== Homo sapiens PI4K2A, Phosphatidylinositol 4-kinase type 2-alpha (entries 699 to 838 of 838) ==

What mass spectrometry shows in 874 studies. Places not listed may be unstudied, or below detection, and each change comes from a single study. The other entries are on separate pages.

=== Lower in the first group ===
TSPAN2 overexpression vs CD63 overexpression — extracellular vesicles from human HEK-293T cells — 6-fold (n=3)
HNF4A DNA-binding domain deletion vs wild type, at day 9 — hepatic progenitor cells (day 9 of differentiation) derived from human embryonic stem cells — 2.1-fold (n=4)
HNF4A DNA-binding domain deletion vs wild type, at day 16 — immature hepatocytes (day 16 of differentiation) derived from human embryonic stem cells — 2.7-fold (n=4)
miR-940 overexpression vs control pre-miR transfection — human HT-1080 fibrosarcoma cells — 1.5-fold (n=4)
iPSC 201B7 vs parental dermal fibroblasts — human induced pluripotent stem cells 201B7 vs human dermal fibroblasts HDF1388 in culture — 3.7-fold (n=3)
day 4 of differentiation vs day 0 iPSCs — human Ff-I01 iPSCs differentiated into hepatocyte-like cells in 2D culture — 1.4-fold (n=2)
chronic BRAF-inhibitor resistant vs parental, both DMSO-treated — human K029A melanoma cells — 1.3-fold (n=3)
hepatocellular carcinoma vs intrahepatic cholangiocarcinoma on normal liver — fresh-frozen tumour tissue from patients with liver or bile duct cancers — 2.1-fold (n=6)
LNCaP prostate cancer cells vs benign RWPE-1 cells, both in MEM — human LNCaP prostate cancer cells vs human RWPE-1 benign prostate epithelial cells — 3.9-fold (n=3)
100 nM crenolanib vs DMSO control — extracellular vesicles secreted by human MOLM-14 acute myeloid leukemia cells — 1.4-fold (n=3)
10 nM crenolanib plus 50 nM HPI-1 vs DMSO control — extracellular vesicles secreted by human MOLM-14 acute myeloid leukemia cells — 1.4-fold (n=3)
PC3 prostate cancer cells vs benign RWPE-1 cells, both in MEM — human PC3 prostate cancer cells vs human RWPE-1 benign prostate epithelial cells — 3.4-fold (n=3)
STAU1 knockdown vs control — human RD embryonal rhabdomyosarcoma cells — 2.1-fold (n=3)
48 h after enzymatic dissociation vs undissociated monolayer — human induced pluripotent stem cell-derived retinal pigment epithelium monolayers — 1.5-fold (n=3)
periprosthetic joint infection vs non-infectious arthroplasty failure — sonicate fluid from arthroplasty components removed at revision surgery from people — 2.4-fold (n=24)

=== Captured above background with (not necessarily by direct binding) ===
HA-SARS-CoV-2 ORF3 pull-down vs control pull-down — anti-HA pull-downs from human A549 cells expressing HA-tagged viral proteins — quantified only in SARS2 ORF3 (n=4)
CLN3-HA pull-down in complete medium vs control pull-down — anti-HA immunoprecipitates from human ARPE19 cells with doxycycline-inducible CLN3-HA — 25-fold (n=3)
CLN3-HA pull-down under starvation vs control pull-down — anti-HA immunoprecipitates from human ARPE19 cells with doxycycline-inducible CLN3-HA — 29-fold (n=3)
TMEM192-HA Lyso-IP of wild type cells vs cells without HA tag — anti-HA Lyso-IP from human ARPE19 cells — 6-fold (n=4)
HA lysosome IP vs FLAG control IP, both DMSO-treated — lysosome immunoprecipitates (LysoIP, HA-tagged) from patient-derived glioblastoma stem-like cells vs FLAG-tag control immunoprecipitates from patient-derived glioblastoma stem-like cells — quantified only in HA DMSO (n=4)
HA lysosome IP vs FLAG control IP, both mepazine-treated — lysosome immunoprecipitates (LysoIP, HA-tagged) from patient-derived glioblastoma stem-like cells vs FLAG-tag control immunoprecipitates from patient-derived glioblastoma stem-like cells — quantified only in HA mepazine (n=4)
FLAG-ACAD11 pull-down vs empty vector control pull-down — anti-FLAG pull-downs from human HEK293 cells — 4.1-fold (n=5)
TurboID-TMEM192 vs cytosolic TurboID-NES, both after starvation and replenishment — streptavidin pull-downs of biotinylated proteins from human Flp-In T-REx 293 cells expressing TurboID fusions — quantified only in TMEM192 replenished (n=3)
HA-GABARAP-L2 WT pull-down vs HA-only control — anti-HA pull-downs from human HEK293T cells — quantified only in GABARAP-L2 WT (n=3)
HA-GABARAP-L2 S87/88A pull-down vs HA-only control — anti-HA pull-downs from human HEK293T cells — quantified only in S87/88A (n=3)
FLAG-GABARAPL1 pull-down vs control — anti-FLAG pull-downs from human HEK293T cells — quantified only in GABARAPL1 WT (n=2)
TMEM192-3xHA vs TMEM192-2xFLAG IP, in parental cells — lysosome immunoprecipitations from human 293T cells expressing tagged TMEM192 — 7.8-fold (n=4)
ZDHHC20(Y181G) vs wild-type ZDHHC20, both labelled with 18-Bz probe — probe-labelled, click-enriched proteins from human HEK293T cells overexpressing ZDHHC20 — 5.2-fold (n=4)
YnPal probe vs palmitic acid control — NeutrAvidin pull-downs of clicked lipid-probe-labelled proteins from human HEK293T cells — 54-fold (n=2)
with hydroxylamine vs without hydroxylamine — acyl-biotin exchange pull-downs from human HEK293T cells — quantified only in with hydroxylamine (n=2)
alk-16 labelling vs DMSO, both hydroxylamine eluted — click chemistry streptavidin pull-downs (hydroxylamine eluted) from human HEK293T cells — quantified only in alk-16 (n=3)
endosome APEX2 (2xFYVE) vs cytosolic APEX2 (NES) — streptavidin pull-downs of APEX2-biotinylated proteins from human HEK293T cells — 2.9-fold (n=3)
lysosomal APEX2 (LAMP1) vs cytosolic APEX2 (NES) — streptavidin pull-downs of APEX2-biotinylated proteins from human HEK293T cells — 16-fold (n=3)
late endosome/lysosome APEX2 (LAMTOR1) vs cytosolic APEX2 (NES) — streptavidin pull-downs of APEX2-biotinylated proteins from human HEK293T cells — 7.8-fold (n=3)
PLD3-FLAG pull-down vs untagged PLD3 control — anti-FLAG pull-downs from human HEK293T cells co-expressing PLD3 and FICD — quantified only in PLD3-FLAG bait (n=3)
BRG1 immunoprecipitation vs IgG control — nuclear extracts of human embryonic stem cell-derived retinal pigmented epithelium (hES-RPE) cells — quantified only in BRG1 IP (n=3)
hydroxylamine-treated vs no-hydroxylamine control, oleic acid-treated cells — acyl-biotin exchange pull-downs from human umbilical vein endothelial cells (HUVEC) — quantified only in OA +HA (n=2)
ZDHHC20(Y181G) vs wild-type ZDHHC20, both labelled with 18-Bz probe — probe-labelled, click-enriched proteins from human PANC-1 cells overexpressing ZDHHC20 — 2.1-fold (n=4)
3D spheres enriched for cancer stem cells vs adherent 2D culture — primary high-grade serous ovarian cancer cells derived from patient ascites and cultured ex vivo — 1.9-fold (n=10)
APEX2-LC3B pull-down vs APEX2 alone — streptavidin pull-downs from VPS37A knockout human U-2 OS cells expressing FLAG-APEX2, starved for 90 min — 6.8-fold (n=3)
Rab27a-APEX2 pull-down vs NES-APEX2 pull-down — streptavidin pull-downs of biotinylated proteins from human umbilical vein endothelial cells (HUVEC) — 2.2-fold (n=3)

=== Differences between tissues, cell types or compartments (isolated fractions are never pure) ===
late vs early endosomes, infected without amphotericin B — Homo sapiens A549 cells — 4.8-fold higher (n=3)
immune-enriched vs tumor-enriched cellular neighborhood — archival FFPE triple-negative breast cancer tissue, laser-microdissected cellular neighborhoods — 4.3-fold higher (n=4)
membrane/organelle fraction vs cytosol, resting cells — Homo sapiens CD4+ T cells — 2.3-fold higher (n=3)
cultured fibroblasts vs cultured keratinocytes — Homo sapiens — 3.1-fold lower (n=5)
epithelium overlying fibroblastic foci vs IPF alveoli — laser-capture microdissected formalin-fixed lung tissue from humans — 2.1-fold higher (n=11)
fibroblasts vs iPSCs — Homo sapiens — 2.6-fold higher (n=3)
foreskin fibroblasts vs H9 embryonic stem cells — Homo sapiens — 1.6-fold higher (n=3)
nuclear vs cytoplasmic fraction, mock-infected — Homo sapiens foreskin fibroblasts — 3.1-fold lower (n=3)
HBMEC/ciB vs hCMEC/D3 plasma membrane — Homo sapiens plasma membrane — 2-fold lower (n=3)
nuclear fraction vs cytoplasmic fraction — Homo sapiens HEK293F cells — quantified only in cytoplasm input (n=4)
microsomes vs cell lysate — human HEK293T cells expressing cleavable epitope-tagged REEP5 — 2.8-fold higher (n=3)
microsomes vs cell lysate — human HEK293T cells expressing cleavable epitope-tagged SEC61b — 2.7-fold higher (n=3)
hepatic stellate cells vs hepatocytes — Homo sapiens — 4-fold higher (n=3)
HepG2 cells vs PH5CH hepatocytes — Homo sapiens — 1.8-fold lower (n=3)
100,000 g pellet vs 10,000 g pellet — extracellular vesicles from conditioned medium of human Jurkat cells — 2.4-fold higher (n=3)
KURAMOCHI vs OVSAHO cells — Homo sapiens — 2.2-fold lower (n=6)
KURAMOCHI vs CAOV3 cells — Homo sapiens — 2.7-fold lower (n=6)
blood vessels vs alveoli — laser-microdissected formalin-fixed paraffin-embedded lung sections from people with idiopathic pulmonary fibrosis — 2.5-fold higher (n=3)
MoVes vs small EVs — extracellular vesicles from human MDA-MB-231 breast cancer cells — 1.6-fold lower (n=3)
PC3 vs 22RV1 cells, both vehicle controls in full medium — Homo sapiens — 2.4-fold higher (n=2)
RKO cells vs iPSCs — Homo sapiens — 2.4-fold higher (n=3)

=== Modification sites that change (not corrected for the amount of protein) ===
K141 ubiquitination (GlyGly-Lys) (Q9BTU6): SARS-CoV-2 infection (24 h) vs mock — human A549-ACE2 cells — quantified only in SARS-CoV-2 24 h (n=4)
K240 ubiquitination (diGly remnant on lysine) (Q9BTU6): CCNF knockout vs wild type — human SH-SY5Y cells — 1.6-fold higher (n=4)
K336 ubiquitylation (GlyGly on lysine) (Q9BTU6): atrial fibrillation vs sinus rhythm — left atrial appendage tissue of patients undergoing cardiac valve surgery — 1.7-fold higher (n=3)
K373 ubiquitination (GlyGly-Lys) (Q9BTU6): SARS-CoV-2 infection (24 h) vs mock — human A549-ACE2 cells — quantified only in SARS-CoV-2 24 h (n=4)
S22 phosphorylation (Q9BTU6): SCF (30 min) vs untreated — human skin-derived mast cells cultured from skin — quantified only in SCF 30 min (n=3)
S22 phosphorylation (Q9BTU6): SCF (30 min) vs untreated — human skin-derived mast cells cultured from foreskin tissue — quantified only in SCF 30 min (n=3)
S24 phosphorylation (Q9BTU6): 10% serum (10 min) vs untreated — human cardiac myocytes (HCM) in culture — 38-fold lower (n=4)
S462 phosphorylation (Q9BTU6): SARS-CoV-2 infection (24 h) vs mock — human A549-ACE2 cells — 3.3-fold higher (n=3)
S462 phosphorylation (Q9BTU6): 10% serum (10 min) vs untreated — human DLD-1 cells — 2.6-fold higher (n=4)
S462 phosphorylation (Q9BTU6): MRTX1257 (24 h) vs DMSO — human NCI-H358 lung cancer cells — 2.4-fold lower (n=4)
S462 phosphorylation (Q9BTU6): 10% serum (10 min) vs untreated — human HaCaT cells — 2.9-fold higher (n=4)
S462 phosphorylation (Q9BTU6): cardiac progenitor cell EVs (30 min) vs PBS — human HMEC-1 microvascular endothelial cells — 1.8-fold higher (n=3)
S462 phosphorylation (Q9BTU6): calcium ionophore-derived EVs (30 min) vs PBS — human HMEC-1 microvascular endothelial cells — 1.7-fold higher (n=3)
S462 phosphorylation (Q9BTU6): 10% serum (10 min) vs untreated — human MIA PaCa-2 cells — 1.5-fold higher (n=4)
S462 phosphorylation (Q9BTU6): lapatinib (24 h) vs DMSO — human OE19 oesophageal adenocarcinoma cells — 3.6-fold lower (n=3)
S462 phosphorylation (Q9BTU6): vvDD-IL2 vaccinia virus infection vs mock — human PANC-1 pancreatic carcinoma cells — 2.1-fold higher (n=4)
S462 phosphorylation (Q9BTU6): DYRK1A(WT)-SFB overexpression vs parental — human RPE-1 retinal pigment epithelial cells — 1.8-fold higher (n=4)
S462 phosphorylation (Q9BTU6): kinase-dead DYRK1A(K188R)-SFB vs wild-type DYRK1A-SFB overexpression — human RPE-1 retinal pigment epithelial cells — 1.7-fold lower (n=4)
S462 phosphorylation (Q9BTU6): SCF (8 min) vs untreated — human skin-derived mast cells cultured from skin — 2.2-fold higher (n=3)
S462 phosphorylation (Q9BTU6): SCF (30 min) vs untreated — human skin-derived mast cells cultured from skin — 2.1-fold higher (n=3)
S462 phosphorylation (Q9BTU6): SCF (8 min) vs untreated — human skin-derived mast cells cultured from foreskin tissue — 2.3-fold higher (n=3)
S462 phosphorylation (Q9BTU6): SCF (30 min) vs untreated — human skin-derived mast cells cultured from foreskin tissue — 2.1-fold higher (n=3)
S462 phosphorylation (Q9BTU6): MRTX1257 (24 h) vs DMSO — human SW837 colorectal cancer cells — 1.4-fold lower (n=4)
S462 phosphorylation (Q9BTU6): hypoxia and glucose deprivation vs normoxia and glucose-replete — human T24 bladder cancer cells — 1.8-fold higher (n=3)
S462 phosphorylation (Q9BTU6): longdaysin (10 µM, 48 h) vs DMSO — human U2OS cells — 1.3-fold higher (n=3)
S462 phosphorylation (Q9BTU6): roscovitine (10 µM, 48 h) vs DMSO — human U2OS cells — 1.3-fold higher (n=3)
S462 and/or T466 phosphorylation (Q9BTU6): 2 µM rosiglitazone vs solvent control — differentiated human SGBS adipocytes at day 12 — 2.4-fold lower (n=4)
S462 and/or T466 phosphorylation (Q9BTU6): differentiated adipocytes (solvent) vs preadipocytes — differentiated human SGBS adipocytes at day 12 vs human SGBS preadipocytes — 2.7-fold higher (n=4)
S464 phosphorylation (Q9BTU6): DYRK1B-SFB overexpression (doxycycline, 36 h) vs DYRK1B control line — human RPE1 epithelial cells — 2-fold higher (n=2)
S468 phosphorylation (Q9BTU6): CT45 siRNA vs control siRNA, untreated — human 59M ovarian cancer cells — 1.6-fold higher (n=4)
S468 phosphorylation (Q9BTU6): cisplatin for 24 h vs untreated, V5-CT45 cells — human OVCAR5 ovarian cancer cells — quantified only in CT45 cisplatin 24h (n=4)
S468 phosphorylation (Q9BTU6): DYRK1B-SFB overexpression (doxycycline, 36 h) vs DYRK1B control line — human RPE1 epithelial cells — 1.5-fold higher (n=2)
S468 phosphorylation (Q9BTU6): kinase-dead DYRK1A(K188R)-SFB vs wild-type DYRK1A-SFB overexpression — human RPE-1 retinal pigment epithelial cells — 1.4-fold lower (n=4)
S47 phosphorylation (Q9BTU6): CRP-XL (10 µg/ml, 5 min) vs resting — washed blood platelets from healthy adult volunteers — 1.6-fold lower (n=5)
S47 phosphorylation (Q9BTU6): MRTX1257 (24 h) vs DMSO — human NCI-H358 lung cancer cells — 1.3-fold higher (n=4)
S47 phosphorylation (Q9BTU6): Salmonella infection (30 min) vs uninfected — human HCT116 cells — 1.7-fold lower (n=3)
S47 phosphorylation (Q9BTU6): Salmonella infection for 2 h vs 30 min — human HCT116 cells — 1.9-fold higher (n=3)
S47 phosphorylation (Q9BTU6): activation for 18 h vs unstimulated — human Jurkat T cells — 2.1-fold lower (n=3)
S47 phosphorylation (Q9BTU6): lapatinib (2 h) vs DMSO — human OE19 oesophageal adenocarcinoma cells — 8.2-fold higher (n=3)
S47 phosphorylation (Q9BTU6): cisplatin for 24 h vs untreated, V5 control cells — human OVCAR5 ovarian cancer cells — 2-fold higher (n=4)
S47 phosphorylation (Q9BTU6): cisplatin for 24 h vs untreated, V5-CT45 cells — human OVCAR5 ovarian cancer cells — 2.2-fold higher (n=4)
S47 phosphorylation (Q9BTU6): DYRK1A(WT)-SFB overexpression vs parental — human RPE-1 retinal pigment epithelial cells — 1.3-fold higher (n=4)
S47 phosphorylation (Q9BTU6): differentiated adipocytes (solvent) vs preadipocytes — differentiated human SGBS adipocytes at day 12 vs human SGBS preadipocytes — 1.7-fold higher (n=4)
S47 phosphorylation (Q9BTU6): SCF (8 min) vs untreated — human skin-derived mast cells cultured from skin — 1.7-fold lower (n=3)
S47 phosphorylation (Q9BTU6): SCF (30 min) vs untreated — human skin-derived mast cells cultured from skin — 2.2-fold lower (n=3)
S47 phosphorylation (Q9BTU6): SCF (8 min) vs untreated — human skin-derived mast cells cultured from foreskin tissue — 1.7-fold lower (n=3)
S47 phosphorylation (Q9BTU6): SCF (30 min) vs untreated — human skin-derived mast cells cultured from foreskin tissue — 2.1-fold lower (n=3)
S47 phosphorylation (Q9BTU6): MRTX1257 (72 h) vs DMSO — human SW837 colorectal cancer cells — 1.4-fold higher (n=4)
S5 phosphorylation (Q9BTU6): orthochromatic stage vs polychromatophilic stage — FACS-sorted erythroid cells from in vitro differentiation of human CD34+ hematopoietic stem and progenitor cells — 3.3-fold higher (n=4)
S5 phosphorylation (Q9BTU6): Salmonella infection (2 h) vs uninfected — human HCT116 cells — 1.6-fold higher (n=3)
S5 phosphorylation (Q9BTU6): Salmonella infection for 2 h vs 30 min — human HCT116 cells — 2-fold higher (n=3)
S5 phosphorylation (Q9BTU6): SCF (8 min) vs untreated — human skin-derived mast cells cultured from skin — 2.7-fold higher (n=3)
S5 phosphorylation (Q9BTU6): SCF (30 min) vs untreated — human skin-derived mast cells cultured from skin — 4.5-fold higher (n=3)
S5 phosphorylation (Q9BTU6): SCF (8 min) vs untreated — human skin-derived mast cells cultured from foreskin tissue — 2.7-fold higher (n=3)
S5 phosphorylation (Q9BTU6): SCF (30 min) vs untreated — human skin-derived mast cells cultured from foreskin tissue — 4.5-fold higher (n=3)
S5 and/or S9 phosphorylation (Q9BTU6): DYRK1B-SFB overexpression (doxycycline, 36 h) vs DYRK1B control line — human RPE1 epithelial cells — 1.4-fold lower (n=2)
S51 phosphorylation (Q9BTU6): cisplatin for 24 h vs untreated, V5 control cells — human OVCAR5 ovarian cancer cells — 2.7-fold higher (n=4)
S51 phosphorylation (Q9BTU6): cisplatin for 24 h vs untreated, V5-CT45 cells — human OVCAR5 ovarian cancer cells — 3.6-fold higher (n=4)
S51 phosphorylation (Q9BTU6): 2 µM rosiglitazone vs solvent control — differentiated human SGBS adipocytes at day 12 — 1.6-fold lower (n=4)
S51 phosphorylation (Q9BTU6): differentiated adipocytes (solvent) vs preadipocytes — differentiated human SGBS adipocytes at day 12 vs human SGBS preadipocytes — 2.5-fold higher (n=4)
S51 phosphorylation (Q9BTU6): SCF (8 min) vs untreated — human skin-derived mast cells cultured from skin — 1.6-fold higher (n=3)
S51 phosphorylation (Q9BTU6): SCF (30 min) vs untreated — human skin-derived mast cells cultured from skin — 1.6-fold higher (n=3)
S51 phosphorylation (Q9BTU6): SCF (8 min) vs untreated — human skin-derived mast cells cultured from foreskin tissue — 1.6-fold higher (n=3)
S51 phosphorylation (Q9BTU6): SCF (30 min) vs untreated — human skin-derived mast cells cultured from foreskin tissue — 1.6-fold higher (n=3)
S9 phosphorylation (Q9BTU6): 10% serum (10 min) vs untreated — human cardiac myocytes (HCM) in culture — 5-fold higher (n=4)
S9 phosphorylation (Q9BTU6): 10% serum (10 min) vs untreated — human DLD-1 cells — 3.1-fold higher (n=4)
S9 phosphorylation (Q9BTU6): 10% serum (10 min) vs untreated — human HaCaT cells — 2.4-fold higher (n=4)
S9 phosphorylation (Q9BTU6): Salmonella infection (30 min) vs uninfected — human HCT116 cells — 2.2-fold higher (n=3)
S9 phosphorylation (Q9BTU6): Salmonella infection for 2 h vs 30 min — human HCT116 cells — 1.7-fold lower (n=3)
S9 phosphorylation (Q9BTU6): 10% serum (10 min) vs untreated — human MIA PaCa-2 cells — 2.3-fold higher (n=4)
S9 phosphorylation (Q9BTU6): 10% serum (10 min) vs untreated — human ML-1 cells — 2.4-fold higher (n=4)
S9 phosphorylation (Q9BTU6): SCF (8 min) vs untreated — human skin-derived mast cells cultured from skin — 8.6-fold higher (n=3)
S9 phosphorylation (Q9BTU6): SCF (30 min) vs untreated — human skin-derived mast cells cultured from skin — 18-fold higher (n=3)
S9 phosphorylation (Q9BTU6): SCF (8 min) vs untreated — human skin-derived mast cells cultured from foreskin tissue — 8.6-fold higher (n=3)
S9 phosphorylation (Q9BTU6): SCF (30 min) vs untreated — human skin-derived mast cells cultured from foreskin tissue — 18-fold higher (n=3)
S9 phosphorylation (Q9BTU6): 10 µM ALGERNON (72 h) vs untreated — human U251 glioblastoma cells — 1.9-fold higher (n=4)
T4 phosphorylation (Q9BTU6): Salmonella infection (30 min) vs uninfected — human HCT116 cells — 1.7-fold higher (n=3)
Y465 phosphorylation (Q9BTU6): 10% serum (10 min) vs untreated — human DLD-1 cells — 2.1-fold higher (n=4)